Title: Plasmodium falciparum PF3D7_1467200 (WD repeat-containing protein 79, putative)

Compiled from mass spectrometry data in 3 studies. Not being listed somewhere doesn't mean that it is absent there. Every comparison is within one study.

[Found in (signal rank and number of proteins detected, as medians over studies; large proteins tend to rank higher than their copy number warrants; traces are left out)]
- cultured cells [no. 2400 of 3500 (1 study)]
- gametocytes [no. 3000 of 4700 (1 study)]
- asexual blood stage (Plasmodium falciparum with Homo sapiens) [no. 3700 of 5900 (1 study)]